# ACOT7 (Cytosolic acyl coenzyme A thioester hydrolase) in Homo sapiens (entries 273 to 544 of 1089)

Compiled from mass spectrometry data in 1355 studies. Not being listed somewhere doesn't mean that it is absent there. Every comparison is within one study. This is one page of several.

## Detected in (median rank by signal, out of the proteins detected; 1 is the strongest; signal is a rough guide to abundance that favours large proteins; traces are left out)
• differentiated neurons | no. 590 of 3200 (1 study)
• cultured breast cell line | no. 870 of 6900 (1 study)
• blastocyst | no. 800 of 5800 (1 study)
• UPMD2 cells | no. 590 of 3200 (1 study)
• OMM2.3 cells | no. 600 of 3300 (1 study)
• iPSC-derived neural stem cells (Homo sapiens with Dengue virus) | no. 410 of 1500 (1 study)
• epithelial cells | no. 570 of 2900 (1 study)
• SiHa cells (Homo sapiens with Human papillomavirus type 16) | no. 670 of 3900 (1 study)
• OVCAR-3 cells | no. 910 of 7300 (3 studies, 590 to 1500)
• NCI-H1975 cells | no. 790 of 5500 (2 studies)
• C1R cells | no. 510 of 2200 (1 study)
• dermal lymphatic endothelial cells | no. 730 of 4600 (1 study)
• Hs 766T cells | no. 560 of 2700 (1 study)
• MDA-MB-231 cells | no. 720 of 4500 (37 studies, middle half 610 to 950)
• WM-266-4 cells | no. 530 of 2500 (1 study)
• MOLM-13 cells | no. 830 of 5800 (3 studies, 340 to 2000)
• HFFF-TERT fibroblasts | no. 900 of 6900 (2 studies, 760 to 1000)
• GAMG cells | no. 910 of 7000 (2 studies, 690 to 1100)
• colon goblet cells | no. 900 of 6800 (1 study)
• U937 cells | no. 840 of 5800 (5 studies, 460 to 860)
• pluripotent stem cell-derived neurons | no. 700 of 4100 (1 study)
• SK-N-SH cells (Homo sapiens with West Nile virus) | no. 620 of 3200 (1 study)
• umbilical vein endothelial cells | no. 710 of 4100 (6 studies, 520 to 1100)
• HFFF-TERT fibroblasts (Homo sapiens with Vaccinia virus) | no. 930 of 6900 (2 studies, 740 to 1100)
• CHLA-266 cells | no. 590 of 2700 (1 study)
• SK-N-SH cells (Homo sapiens with Japanese encephalitis virus) | no. 630 of 3200 (1 study)
• iPSC-derived neural cells | no. 1000 of 8300 (1 study)
• KG-1 cells | no. 870 of 6000 (1 study)
• UT-7 cells | no. 860 of 5900 (1 study)
• endothelial cells | no. 580 of 2700 (2 studies, 330 to 840)
• HFF-1 cells (Homo sapiens with Human betaherpesvirus 5) | no. 800 of 5100 (1 study)
• brain organoids (Homo sapiens with Oropouche virus) | no. 820 of 5200 (1 study)
• cerebellar cortex | no. 380 of 1100 (2 studies, 360 to 400)
• MDA-MB-231-LM2 cells | no. 850 of 5600 (1 study)
• cerebellar white matter | no. 340 of 890 (1 study)
• QH cells | no. 680 of 3500 (1 study)
• HFFF2 cells | no. 930 of 6700 (1 study)
• trigeminal ganglion | no. 550 of 2300 (1 study)
• TT cells | no. 1000 of 8100 (1 study)
• HSC-6 cells | no. 650 of 3200 (1 study)
• giant cell tumor of bone cells | no. 970 of 7000 (1 study)
• stem cell-derived cerebral organoids | no. 860 of 5600 (1 study)
• triple-negative breast cancer cells | no. 550 of 2300 (1 study)
• SUM159PT cells | no. 870 of 5600 (5 studies, 230 to 1500)
• iPSC-derived myoblasts | no. 880 of 5700 (1 study)
• HL-60 cells | no. 720 of 3800 (5 studies, 500 to 1300)
• glioblastoma primary cells | no. 660 of 3200 (1 study)
• HaCaT cells (Homo sapiens with Human alphaherpesvirus 1) | no. 890 of 5800 (1 study)
• RD cells (Homo sapiens with Enterovirus A71) | no. 600 of 2600 (1 study)
• RPTEC/TERT1 cells | no. 680 of 3300 (2 studies, 530 to 830)
• HLE-B3 cells | no. 800 of 4600 (1 study)
• differentiated SH-SY5Y cells | no. 430 of 1300 (1 study)
• astrocytes (Homo sapiens with Severe acute respiratory syndrome coronavirus 2) | no. 880 of 5600 (1 study)
• tumor interstitial fluid | no. 560 of 2200 (1 study)
• RERF-LC-KJ cells | no. 670 of 3300 (1 study)
• Ishikawa cells | no. 860 of 5400 (2 studies, 750 to 980)
• RPE1 cells | no. 650 of 3000 (5 studies, 530 to 960)
• astrocytes | no. 750 of 4000 (3 studies, 430 to 880)
• HGEK-16 gingival keratinocytes (Homo sapiens with Aggregatibacter actinomycetemcomitans) | no. 680 of 3300 (1 study)
• BEAS-2B cells | no. 600 of 2500 (3 studies, 190 to 660)
• HepG2 cells | no. 910 of 5800 (21 studies, middle half 660 to 1500)
• A431 cells | no. 930 of 6200 (4 studies, 460 to 3200)
• SK-OV-3 cells | no. 740 of 3900 (5 studies, 140 to 1200)
• RD cells | no. 1000 of 7700 (2 studies, 620 to 1500)
• jejunal enteroids | no. 980 of 6700 (1 study)
• GSC456 glioblastoma stem cells | no. 1000 of 7000 (1 study)
• HGEK-16 gingival keratinocytes (Homo sapiens with Aggregatibacter aphrophilus) | no. 690 of 3300 (1 study)
• K562 cells | no. 930 of 5900 (23 studies, middle half 680 to 1100)
• iPSC-derived astrocytes (Homo sapiens with JC polyomavirus) | no. 1100 of 7600 (1 study)
• epidermis of skin equivalent | no. 730 of 3700 (1 study)
• HFFF-TERT fibroblasts (Homo sapiens with human cytomegalovirus) | no. 920 of 5800 (1 study)
• glioblastoma | no. 730 of 3600 (7 studies, 260 to 1200)
• SK-N-SH cells | no. 700 of 3300 (1 study)
• Huh7 cells | no. 1000 of 7200 (11 studies, middle half 690 to 1600)
• mobilized peripheral blood CD34+ cells | no. 1100 of 8300 (1 study)
• gingival crevicular fluid (Homo sapiens with microbial community) | no. 610 of 2500 (1 study)
• MDA-MB-436 cells | no. 500 of 1600 (1 study)
• cancer-associated fibroblasts | no. 1000 of 6700 (2 studies)
• HGEK-16 gingival keratinocytes | no. 690 of 3100 (1 study)
• MKN cells | no. 590 of 2200 (1 study)
• metastatic pancreatic ductal adenocarcinoma tumor | no. 1000 of 7000 (1 study)
• BJ fibroblasts | no. 620 of 2500 (1 study)
• VL-17A cells | no. 980 of 6100 (1 study)
• HD-MB03 cells | no. 820 of 4300 (2 studies, 560 to 1100)
• UM-UC-3 cells | no. 800 of 4100 (2 studies, 710 to 900)
• dorsal subventricular zone | no. 350 of 770 (1 study)
• C-28/I2 cells | no. 780 of 3800 (1 study)
• RCC4 cells | no. 1000 of 6300 (1 study)
• ventricular zone | no. 640 of 2600 (1 study)
• Huh7 cells (Homo sapiens with Severe acute respiratory syndrome coronavirus 2) | no. 970 of 5900 (2 studies, 680 to 1300)
• U2OS cells | no. 890 of 5000 (19 studies, middle half 780 to 1200)
• liver sinusoidal endothelial cells | no. 1000 of 6800 (1 study)
• LM2 cells | no. 1100 of 7400 (1 study)
• transplanted colon organoids | no. 870 of 4700 (1 study)
• HFFF-TERT fibroblasts (Homo sapiens with Human betaherpesvirus 5) | no. 1100 of 7000 (2 studies, 640 to 1500)
• AMO-1 cells | no. 810 of 3900 (2 studies, 460 to 1200)
• OE19 cells | no. 730 of 3200 (1 study)
• C3A cells | no. 760 of 3400 (1 study)
• MRC-5 cells (Homo sapiens with Simian adenovirus Y25 with Severe acute respiratory syndrome coronavirus 2) | no. 990 of 5900 (1 study)
• gastric cancer cell lines | no. 1100 of 7500 (1 study)
• Calu-3 cells (Homo sapiens with Severe acute respiratory syndrome coronavirus 2) | no. 1100 of 7400 (4 studies, 700 to 1400)
• PNT1A cells | no. 950 of 5300 (1 study)
• fibroblasts | no. 990 of 5700 (6 studies, 330 to 1800)
• iPSC-derived cardiac cells | no. 1100 of 6800 (1 study)
• osteosarcoma cells | no. 1100 of 7100 (1 study)
• H1944 cells | no. 680 of 2700 (1 study)
• H4 neuroglioma cells | no. 770 of 3500 (1 study)
• HFF-1 cells | no. 900 of 4700 (4 studies, 750 to 2000)
• Burkitt lymphoma tumor | no. 930 of 4900 (1 study)
• melanoma | no. 1100 of 7300 (3 studies, 210 to 1200)
• NCI-H1650 cells | no. 780 of 3300 (1 study)
• SK-HEP-1 cells | no. 810 of 3600 (1 study)
• colon organoids | no. 780 of 3300 (3 studies, 590 to 890)
• oral squamous cell carcinoma | no. 910 of 4600 (1 study)
• A549 cells | no. 1100 of 6300 (28 studies, middle half 850 to 1400)
• blood | no. 790 of 3400 (1 study)
• brain parenchyma | no. 320 of 570 (1 study)
• KGN cells | no. 870 of 4100 (3 studies, 700 to 1300)
• Patu-T cells | no. 720 of 2800 (1 study)
• NCM460 cells | no. 500 of 1300 (1 study)
• RPMI-8226 cells | no. 950 of 4900 (3 studies, 490 to 1100)
• 293T cells | no. 1000 of 5400 (2 studies, 760 to 1200)
• medulloblastoma tumor | no. 1200 of 8300 (1 study)
• MDA-MB-468 cells | no. 1100 of 6200 (4 studies, 870 to 1200)
• astrocytes (Homo sapiens with Human immunodeficiency virus 1 with Severe acute respiratory syndrome coronavirus 2) | no. 1000 of 5600 (1 study)
• SD-1 cells | no. 1000 of 5700 (1 study)
• H1688 cells | no. 640 of 2200 (1 study)
• dermal fibroblasts | no. 1000 of 5300 (10 studies, middle half 490 to 1200)
• OECM-1 cells | no. 1100 of 6700 (1 study)
• A549 cells (Homo sapiens with Influenza A virus) | no. 1200 of 7100 (4 studies, 1000 to 1900)
• A549 cells (Homo sapiens with Severe acute respiratory syndrome coronavirus 2) | no. 890 of 4100 (4 studies, 810 to 1800)
• NT2 cells | no. 1100 of 6100 (2 studies, 1000 to 1200)
• HGEK-16 gingival keratinocytes (Homo sapiens with Aggregatibacter aphrophilus with Aggregatibacter actinomycetemcomitans) | no. 800 of 3300 (1 study)
• PANC-1 and stellate cell co-culture | no. 650 of 2200 (1 study)
• HPNE cells | no. 980 of 4900 (1 study)
• Calu-3 cells | no. 1200 of 7400 (2 studies, 700 to 1700)
• SKM-1 cells | no. 1100 of 6000 (1 study)
• DLD-1 cells | no. 920 of 4200 (8 studies, middle half 860 to 1100)
• Caki-1 cells | no. 670 of 2200 (1 study)
• neural stem cell spheroids | no. 730 of 2600 (1 study)
• KM12L4a cells | no. 1100 of 5600 (1 study)
• skin fibroblasts | no. 900 of 3900 (8 studies, middle half 790 to 1200)
• ERα-CALUX cells | no. 980 of 4700 (1 study)
• HEL92.1.7 cells | no. 1100 of 5800 (1 study)
• trophoblast stem cells | no. 1000 of 5200 (2 studies, 750 to 1300)
• HaCaT cells | no. 690 of 2300 (10 studies, middle half 560 to 780)
• T47D cells | no. 940 of 4300 (8 studies, middle half 730 to 1300)
• 92-1 cells | no. 790 of 2900 (1 study)
• HPDE cells | no. 730 of 2500 (1 study)
• motor cortex | no. 800 of 3000 (1 study)
• teratoma | no. 850 of 3400 (1 study)
• HCT-15 cells | no. 1100 of 5900 (2 studies, 400 to 1800)
• K029A cells | no. 1200 of 6600 (1 study)
• bone marrow stromal stem cells | no. 890 of 3700 (1 study)
• SeAx cells | no. 860 of 3500 (1 study)
• ME-1 cells | no. 1100 of 5800 (1 study)
• SCC61 cells | no. 850 of 3300 (1 study)
• Huh7 xenograft tumor (Homo sapiens with Mus musculus) | no. 980 of 4400 (1 study)
• enteroids | no. 1200 of 6300 (1 study)
• hepatic stellate cells | no. 1200 of 6400 (1 study)
• KBM-7 cells | no. 1300 of 7500 (1 study)
• paraganglioma | no. 870 of 3500 (1 study)
• menstrual blood-derived mesenchymal stem cells | no. 530 of 1300 (1 study)
• RC-K8 cells | no. 1300 of 7800 (1 study)
• NCI-H838 cells | no. 840 of 3100 (1 study)
• kidney tubular epithelial cells | no. 1400 of 9200 (1 study)
• MCF-7 cells | no. 1000 of 4400 (34 studies, middle half 740 to 1300)
• EBC-1 cells | no. 1300 of 7100 (1 study)
• high-grade glioma | no. 890 of 3500 (2 studies, 790 to 990)
• MEG-01 cells | no. 1300 of 7300 (2 studies, 500 to 2100)
• blood platelets | no. 780 of 2600 (4 studies, 750 to 980)
• MO3.13 cells | no. 690 of 2000 (3 studies, 150 to 770)
• HT-29 cells | no. 1300 of 7100 (6 studies, 500 to 2400)
• Ramos cells | no. 1000 of 4500 (5 studies, 430 to 2100)
• iPSC-derived neuronal cells | no. 1400 of 7600 (1 study)
• DAOY cells | no. 1200 of 5900 (2 studies, 300 to 2100)
• SUIT-2 cells | no. 780 of 2500 (1 study)
• C-33 A cells | no. 580 of 1400 (1 study)
• skeletal muscle myotubes | no. 920 of 3400 (2 studies, 600 to 1200)
• IMR-32 cells | no. 880 of 3200 (1 study)
• head and neck squamous cell carcinoma tumor | no. 1500 of 9200 (1 study)
• OCI-AML5 cells | no. 1200 of 5900 (1 study)
• bone marrow stromal cells | no. 840 of 2800 (2 studies, 830 to 850)
• rectal cancer | no. 1000 of 4000 (1 study)
• NCH82 cells | no. 810 of 2600 (1 study)
• sural nerve | no. 480 of 920 (1 study)
• mature monocyte-derived dendritic cells | no. 980 of 3800 (1 study)
• AsPC-1 cells | no. 1000 of 4000 (3 studies, 750 to 1100)
• monocyte-derived mature dendritic cells | no. 1000 of 3900 (1 study)
• cancer cell lines | no. 1300 of 6900 (2 studies, 1000 to 1600)
• MDA-MB-435 cells | no. 730 of 2000 (1 study)
• liver metastasis | no. 1400 of 7000 (1 study)
• OV231 cells | no. 1400 of 7200 (1 study)
• Expi293F cells | no. 950 of 3400 (1 study)
• IMR-90 cells | no. 1400 of 7500 (1 study)
• ARPE-19 cells | no. 1300 of 6600 (2 studies, 650 to 2000)
• MCF7-TR cells | no. 910 of 3100 (1 study)
• bone marrow mesenchymal stem cells | no. 1000 of 4000 (3 studies, 820 to 1200)
• tumor pericytes | no. 1200 of 5600 (1 study)
• MRC-5 cells | no. 1100 of 4700 (2 studies, 970 to 1300)
• myotubes | no. 830 of 2500 (3 studies, 780 to 1600)
• KG-1a cells | no. 1300 of 6000 (1 study)
• lymphoblastoid cells | no. 990 of 3600 (2 studies, 750 to 1200)
• red blood cells | no. 480 of 840 (3 studies, 390 to 540)
• 786-O cells | no. 670 of 1600 (3 studies, 20 to 670)
• medial ganglionic eminence | no. 460 of 760 (1 study)
• THP-1 cells | no. 1100 of 4600 (18 studies, middle half 1100 to 1400)
• PL-21 cells | no. 1300 of 5700 (1 study)
• CuFi-5 cells | no. 1000 of 3700 (1 study)
• reticulocytes | no. 570 of 1200 (1 study)
• bone marrow mesenchymal progenitor cells | no. 990 of 3500 (1 study)
• iPSC-derived podocytes | no. 980 of 3400 (1 study)
• SW480 and SW620 cells | no. 1000 of 3700 (1 study)
• iPS cells | no. 980 of 3400 (5 studies, 570 to 1100)
• lentoid bodies | no. 1600 of 8700 (1 study)
• cardiac microtissue | no. 970 of 3300 (1 study)
• kidney tubules | no. 1200 of 5000 (1 study)
• ovarian clear cell carcinoma cells | no. 1300 of 6100 (1 study)
• cytotrophoblast progenitor cells | no. 920 of 2900 (1 study)
• KMS-34 cells | no. 1200 of 4700 (1 study)
• SIG-M5 cells | no. 1300 of 5800 (1 study)
• myospheres | no. 850 of 2500 (1 study)
• epidermis | no. 740 of 1900 (1 study)
• Ewing sarcoma xenograft tumors (Homo sapiens with Mus musculus) | no. 1300 of 5600 (1 study)
• Huh-7 Lunet cells | no. 890 of 2700 (1 study)
• hematopoietic stem cells | no. 1000 of 3500 (1 study)
• Caki-2 cells | no. 520 of 910 (1 study)
• SW1710 cells | no. 870 of 2500 (1 study)
• A-498 cells | no. 1500 of 7400 (1 study)
• MUTZ-3 cells | no. 1100 of 4200 (1 study)
• bone marrow reticulocytes | no. 720 of 1700 (1 study)
• COR-L24 cells | no. 1600 of 8500 (1 study)
• NCI-H1568 cells | no. 1500 of 7200 (1 study)
• urothelial cells (Homo sapiens with BK polyomavirus) | no. 1500 of 7500 (1 study)
• urothelial tumor cells | no. 1100 of 3700 (1 study)
• urothelial cells | no. 1500 of 7500 (1 study)
• KYSE-270 cells | no. 1600 of 8300 (1 study)
• SNU-475 cells | no. 560 of 1000 (1 study)
• monocyte-derived mature dendritic cells (Homo sapiens with Human alphaherpesvirus 1) | no. 1100 of 3900 (1 study)
• WPMY-1 cells | no. 970 of 3100 (1 study)
• THP-1 cells (Homo sapiens with Semliki Forest virus) | no. 1200 of 4900 (1 study)
• SCaBER cells | no. 1300 of 5400 (1 study)
• A549-ACE2 cells (Homo sapiens with Severe acute respiratory syndrome-related coronavirus) | no. 1300 of 5700 (1 study)
• HBLAK cells | no. 860 of 2400 (1 study)
• Caco-2 cells | no. 1300 of 5200 (5 studies, 860 to 2000)
• SET-2 cells | no. 1400 of 5900 (1 study)
• HK-2 cells (Homo sapiens with Severe acute respiratory syndrome coronavirus 2) | no. 1200 of 4300 (1 study)
• A549-ACE2 cells (Homo sapiens with Severe acute respiratory syndrome coronavirus 2) | no. 1300 of 5700 (3 studies, 1300 to 2300)
• A549-ACE2 cells | no. 1300 of 5700 (3 studies, 1200 to 2400)
• osteoblasts | no. 1500 of 7100 (1 study)
• 22Rv1 cells | no. 1300 of 5100 (9 studies, middle half 820 to 1600)
• renal proximal tubular epithelial cells | no. 1600 of 7500 (1 study)
• gingival epithelial cells | no. 600 of 1100 (1 study)
• Caco-2 cells (Homo sapiens with Severe acute respiratory syndrome coronavirus 2) | no. 1300 of 5100 (4 studies, 1100 to 1700)
• mature monocyte-derived dendritic cells (Homo sapiens with human herpesvirus 2) | no. 1100 of 3800 (1 study)
• internal thoracic artery endothelial cells | no. 990 of 3000 (1 study)
• lateral ganglionic eminence | no. 500 of 770 (1 study)
• RT-112 cells | no. 920 of 2600 (2 studies, 440 to 1400)
• leukemic stem/progenitor cells | no. 1600 of 7800 (1 study)
• A549 cells (Homo sapiens with Influenza B virus) | no. 1300 of 5300 (1 study)
• activated CD4+ T cells | no. 1100 of 3400 (1 study)
• alveolar type 2 epithelial cells | no. 920 of 2600 (1 study)
• monocyte-derived mature dendritic cells (Homo sapiens with Human alphaherpesvirus 2) | no. 1100 of 3900 (1 study)
• CFPAC-1 cells | no. 870 of 2300 (1 study)
• OE33 cells | no. 1200 of 4600 (2 studies, 1200 to 1300)
• hTERT RPE-1 cells | no. 1500 of 7100 (3 studies, 500 to 2400)
• renal proximal tubular epithelial cells (Homo sapiens with BK polyomavirus) | no. 1600 of 7500 (1 study)
• H460 cells | no. 1300 of 4800 (2 studies, 530 to 2000)
• HPAC cells | no. 910 of 2400 (1 study)
• HCCLM3 cells | no. 1400 of 5800 (1 study)
• CD34+ hematopoietic stem/progenitor cells | no. 1600 of 7000 (1 study)
• LN-18 cells | no. 890 of 2300 (1 study)